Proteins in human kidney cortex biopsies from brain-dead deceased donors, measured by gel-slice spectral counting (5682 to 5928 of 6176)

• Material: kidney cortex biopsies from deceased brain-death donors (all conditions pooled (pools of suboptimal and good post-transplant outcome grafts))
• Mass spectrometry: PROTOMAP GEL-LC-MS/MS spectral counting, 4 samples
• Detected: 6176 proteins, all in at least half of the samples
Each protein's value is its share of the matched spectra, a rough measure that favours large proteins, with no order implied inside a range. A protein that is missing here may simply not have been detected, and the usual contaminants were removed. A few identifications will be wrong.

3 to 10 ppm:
Disintegrin and metalloproteinase domain-containing protein 17 (ADAM17); Adhesion G protein-coupled receptor L2 (ADGRL2); A-kinase anchor protein 8-like (AKAP8L); Aldehyde dehydrogenase family 3 member B1 (ALDH3B1); GDP-Man:Man(3)GlcNAc(2)-PP-Dol alpha-1,2-mannosyltransferase (ALG11); Anaphase-promoting complex subunit 1 (ANAPC1); Anaphase-promoting complex subunit 16 (ANAPC16); Ankyrin-1 (ANK1); Ankyrin repeat domain-containing protein 62 (ANKRD62); Aprataxin (APTX); ADP-ribosylation factor-related protein 1 (ARFRP1).
ADP-ribosylation factor-like protein 5B (ARL5B); Atlastin-1 (ATL1); Polyamine-transporting ATPase 13A3 (ATP13A3); Transcriptional regulator ATRX (ATRX); Ataxin-1-like (ATXN1L); B9 domain-containing protein 1 (B9D1); Serine/threonine-protein kinase B-raf (BRAF); Breast cancer type 2 susceptibility protein (BRCA2); Bromodomain-containing protein 1 (BRD1); B box and SPRY domain-containing protein (BSPRY); UPF0235 protein C15orf40 (C15orf40).
Calcium-binding protein 39-like (CAB39L); CDK5 and ABL1 enzyme substrate 1 (CABLES1); Calcium-binding and coiled-coil domain-containing protein 2 (CALCOCO2); Coiled-coil domain-containing protein 102A (CCDC102A); Coiled-coil domain-containing protein 86 (CCDC86); Protein Daple (CCDC88C); CD99 antigen-like protein 2 (CD99L2); Cell division cycle protein 16 homolog (CDC16); Serine/threonine-protein kinase MRCK gamma (CDC42BPG); Cdc42 effector protein 1 (CDC42EP1); Cyclin-dependent kinase 18 (CDK18).
Cyclin-dependent kinase 8 (CDK8); CCAAT/enhancer-binding protein beta (CEBPB); Centrosome-associated protein 350 (CEP350); Chromodomain-helicase-DNA-binding protein 5 (CHD5); Chromodomain-helicase-DNA-binding protein 6 (CHD6); Calcium homeostasis endoplasmic reticulum protein (CHERP); Chitotriosidase-1 (CHIT1); N-chimaerin (CHN1); Protein capicua homolog (CIC); Cap-specific mRNA (nucleoside-2'-O-)-methyltransferase 2 (CMTR2); Metal transporter CNNM2 (CNNM2).
Collagen alpha-3(IV) chain (COL4A3); Cellular retinoic acid-binding protein 2 (CRABP2); Uncharacterized protein CXorf38 (CXorf38); Cytochrome b-245 light chain (CYBA); Ubiquitin carboxyl-terminal hydrolase CYLD (CYLD); Cystin-1 (CYS1); Cytohesin-1 (CYTH1); Dachshund homolog 1 (DACH1); Dynactin subunit 6 (DCTN6); ATP-dependent DNA helicase DDX31 (DDX31); Sphingolipid delta(4)-desaturase DES1 (DEGS1).
Desumoylating isopeptidase 1 (DESI1); Disco-interacting protein 2 homolog B (DIP2B); Dynein axonemal heavy chain 11 (DNAH11); Dedicator of cytokinesis protein 2 (DOCK2); UDP-N-acetylglucosamine--dolichyl-phosphate N-acetylglucosaminephosphotransferase (DPAGT1); Cytoplasmic dynein 2 heavy chain 1 (DYNC2H1); ER membrane protein complex subunit 6 (EMC6); Ectonucleoside triphosphate diphosphohydrolase 2 (ENTPD2); Receptor tyrosine-protein kinase erbB-4 (ERBB4); DNA excision repair protein ERCC-1 (ERCC1); Ecotropic viral integration site 5 protein homolog (EVI5).
Exosome complex component RRP43 (EXOSC8); Protein FAM185A (FAM185A); Protein FAM32A (FAM32A); Fanconi anemia group M protein (FANCM); F-box only protein 42 (FBXO42); F-box only protein 44 (FBXO44); FGFR1 oncogene partner 2 (FGFR1OP2); Pre-mRNA 3'-end-processing factor FIP1 (FIP1L1); Formin-like protein 1 (FMNL1); Forkhead box protein O3 (FOXO3); Ganglioside-induced differentiation-associated protein 1 (GDAP1).
Gem-associated protein 4 (GEMIN4); GTPase IMAP family member 7 (GIMAP7); Zinc finger protein GLI2 (GLI2); EKC/KEOPS complex subunit GON7 (GON7); GPI-anchor transamidase component GPAA1 (GPAA1); GPN-loop GTPase 3 (GPN3); Metabotropic glycine receptor (GPR158); G-protein coupled receptor family C group 5 member B (GPRC5B); Progranulin (GRN); General transcription factor IIE subunit 1 (GTF2E1); Transcription initiation factor IIE subunit beta (GTF2E2).
5-taurinomethyluridine-[tRNA] synthase subunit GTPB3, mitochondrial (GTPBP3); Guanylate cyclase soluble subunit alpha-1 (GUCY1A1); Histone deacetylase 3 (HDAC3); Abasic site processing protein HMCES (HMCES); Hepatocyte nuclear factor 1-alpha (HNF1A); Homer protein homolog 1 (HOMER1); 11-beta-hydroxysteroid dehydrogenase 1 (HSD11B1); Hyccin 2 (HYCC2); Alpha-internexin (INA); Inhibin beta E chain (INHBE); Dynein regulatory complex protein 9 (IQCG).
Inositol 1,4,5-trisphosphate-gated calcium channel ITPR3 (ITPR3); Protein jagged-1 (JAG1); Lysine-specific demethylase 5A (KDM5A); Importin subunit alpha-1 (KPNA2); KxDL motif-containing protein 1 (KXD1); Lysosomal-associated transmembrane protein 4A (LAPTM4A); LIM domain-binding protein 1 (LDB1); Lysosomal acid lipase/cholesteryl ester hydrolase (LIPA); Phosphatidate phosphatase LPIN2 (LPIN2); Leucine-rich repeat-containing protein 9 (LRRC9); Microtubule-associated protein 1A (MAP1A).
Mitogen-activated protein kinase 13 (MAPK13); Methyl-CpG-binding domain protein 3 (MBD3); Muscleblind-like protein 2 (MBNL2); Hepatocyte growth factor receptor (MET); Alpha-1,6-mannosyl-glycoprotein 2-beta-N-acetylglucosaminyltransferase (MGAT2); Alpha-1,6-mannosylglycoprotein 6-beta-N-acetylglucosaminyltransferase A (MGAT5); MIF4G domain-containing protein (MIF4GD); Muskelin (MKLN1); DNA mismatch repair protein Mlh1 (MLH1); Carbohydrate-responsive element-binding protein (MLXIPL); Motile sperm domain-containing protein 2 (MOSPD2).
U3 small nucleolar ribonucleoprotein protein MPP10 (MPHOSPH10); Mas-related G-protein coupled receptor member F (MRGPRF); Large ribosomal subunit protein mL52 (MRPL52); Mitochondrial fission regulator 1 (MTFR1); Mitoregulin (MTLN); Phosphatidylinositol-3,5-bisphosphate 3-phosphatase MTMR2 (MTMR2); Mucin-5AC (MUC5AC); Mitochondrial ubiquitin ligase activator of NFKB 1 (MUL1); Putative uncharacterized protein MYH16 (MYH16); Unconventional myosin-Va (MYO5A); Unconventional myosin-Vc (MYO5C).
Neurobeachin-like protein 1 (NBEAL1); Neuronal calcium sensor 1 (NCS1); Serine/threonine-protein kinase Nek10 (NEK10); Serine/threonine-protein kinase Nek11 (NEK11); NF-kappa-B inhibitor beta (NFKBIB); Nitric oxide synthase-interacting protein (NOSIP); Neurogenic locus notch homolog protein 2 (NOTCH2); 5-cytosine rRNA methyltransferase NSUN4 (NSUN4); tRNA (cytosine(72)-C(5))-methyltransferase NSUN6 (NSUN6); Nuclear pore membrane glycoprotein 210-like (NUP210L); Protein NYNRIN (NYNRIN).
2'-5'-oligoadenylate synthase 1 (OAS1); Oxysterol-binding protein-related protein 2 (OSBPL2); Oxysterol-binding protein-related protein 5 (OSBPL5); Inactive ubiquitin thioesterase OTULINL (OTULINL); P2X purinoceptor 2 (P2RX2); Polyadenylate-binding protein-interacting protein 2 (PAIP2); Membrane progestin receptor alpha (PAQR7); Beta-parvin (PARVB); Protein PAT1 homolog 1 (PATL1); Protocadherin alpha-4 (PCDHA4); Procollagen C-endopeptidase enhancer 1 (PCOLCE).
Calmodulin regulator protein PCP4 (PCP4); Phosducin-like protein (PDCL); Dual specificity calcium/calmodulin-dependent 3',5'-cyclic nucleotide phosphodiesterase 1A (PDE1A); cGMP-inhibited 3',5'-cyclic phosphodiesterase 3A (PDE3A); cGMP-specific 3',5'-cyclic phosphodiesterase (PDE5A); Peroxisome assembly protein 26 (PEX26); Phosphatase and actin regulator 2 (PHACTR2); Lysine-specific demethylase PHF2 (PHF2); Cytosolic phospholipase A2 gamma (PLA2G4C); Phospholipase A and acyltransferase 3 (PLAAT3); Phospholipase D1 (PLD1).
Phosphomannomutase 1 (PMM1); Probable thioesterase PNKD (PNKD); GDP-fucose protein O-fucosyltransferase 2 (POFUT2); DNA-directed RNA polymerases I, II, and III subunit RPABC5 (POLR2L); Protein O-linked-mannose beta-1,2-N-acetylglucosaminyltransferase 1 (POMGNT1); Protein phosphatase 1 regulatory subunit 16A (PPP1R16A); Protein phosphatase 1 regulatory subunit 37 (PPP1R37); Calcineurin subunit B type 1 (PPP3R1); Proline-rich protein 12 (PRR12); PSME3-interacting protein (PSME3IP1); Periodic tryptophan protein 1 homolog (PWP1).
Peroxisomal membrane protein 4 (PXMP4); Glutaminyl-peptide cyclotransferase-like protein (QPCTL); Ras-related protein Rab-19 (RAB19); Ras-related protein Rab-31 (RAB31); Ras-related protein Rab-33B (RAB33B); 43 kDa receptor-associated protein of the synapse (RAPSN); RNA-binding protein 42 (RBM42); RNA-binding protein 5 (RBM5); RNA binding motif protein, X-linked-like-1 (RBMXL1); RCC1 domain-containing protein 1 (RCCD1); Rhomboid domain-containing protein 2 (RHBDD2).
Rho-related GTP-binding protein RhoQ (RHOQ); Rab-interacting lysosomal protein (RILP); RILP-like protein 1 (RILPL1); Ras and Rab interactor 3 (RIN3); Serine/threonine-protein kinase RIO3 (RIOK3); Receptor-interacting serine/threonine-protein kinase 4 (RIPK4); E3 ubiquitin-protein transferase RMND5A (RMND5A); Eosinophil cationic protein (RNASE3); RING finger protein 141 (RNF141); Pseudouridylate synthase RPUSD4, mitochondrial (RPUSD4); Ras-related GTP-binding protein B (RRAGB).
Ryanodine receptor 1 (RYR1); SAM and SH3 domain-containing protein 1 (SASH1); Thioredoxin reductase-like selenoprotein T (SELENOT); Septin-14 (SEPTIN14); Serine/threonine-protein kinase Sgk2 (SGK2); SH3 domain-binding protein 2 (SH3BP2); SH3 and PX domain-containing protein 2B (SH3PXD2B); Sodium bicarbonate cotransporter 3 (SLC4A7); Solute carrier family 66 member 3 (SLC66A3); Sodium/hydrogen exchanger 6 (SLC9A6); SWI/SNF-related matrix-associated actin-dependent regulator of chromatin subfamily D member 1 (SMARCD1).
28S rRNA (uridine-N(3))-methyltransferase (SPOUT1); Syntaxin-10 (STX10); Protein SYS1 homolog (SYS1); Transcription factor 7-like 2 (TCF7L2); V-type proton ATPase 116 kDa subunit a 3 (TCIRG1); Tudor domain-containing protein 15 (TDRD15); Tudor and KH domain-containing protein (TDRKH); Translation machinery-associated protein 16 (TMA16); Voltage-gated chloride channel TMC4 (TMC4); Transmembrane protein 119 (TMEM119); BOS complex subunit TMEM147 (TMEM147).
Transmembrane protein 72 (TMEM72); Trophoblast glycoprotein (TPBG); TNF receptor-associated factor 6 (TRAF6); Trafficking protein particle complex subunit 2 (TRAPPC2); Testis-expressed basic protein 1 (TSBP1); tRNA-splicing endonuclease subunit Sen34 (TSEN34); Tetraspanin-14 (TSPAN14); Terminal uridylyltransferase 4 (TUT4); Ubiquitin-conjugating enzyme E2 G1 (UBE2G1); E3 ubiquitin-protein ligase UHRF2 (UHRF2); Ubiquitin carboxyl-terminal hydrolase 30 (USP30).
UDP-glucuronic acid decarboxylase 1 (UXS1); Serine/threonine-protein kinase VRK3 (VRK3); Visinin-like protein 1 (VSNL1); WD repeat domain phosphoinositide-interacting protein 3 (WDR45B); Integrator complex assembly factor WDR73 (WDR73); Protein yippee-like 5 (YPEL5); Zinc finger and BTB domain-containing protein 16 (ZBTB16); Zinc finger and BTB domain-containing protein 41 (ZBTB41); Zinc finger protein with KRAB and SCAN domains 5 (ZKSCAN5); Zinc finger MIZ domain-containing protein 1 (ZMIZ1); Zinc finger MYND domain-containing protein 11 (ZMYND11).
Zinc finger protein 236 (ZNF236); Zinc finger protein 248 (ZNF248); E3 ubiquitin-protein ligase ZNF598 (ZNF598); Zinc-regulated GTPase metalloprotein activator 1E (ZNG1E); Zinc finger and SCAN domain-containing protein 18 (ZSCAN18).